**NCU06959 – PWI domain-containing protein, Neurospora crassa**

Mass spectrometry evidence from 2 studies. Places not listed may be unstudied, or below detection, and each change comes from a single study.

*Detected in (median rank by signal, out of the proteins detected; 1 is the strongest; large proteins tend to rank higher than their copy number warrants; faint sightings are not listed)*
* mycelium: #2100 of 3600 (1 study)
* conidia: #2400 of 3600 (1 study)
* cultured cells: #2500 of 3600 (1 study)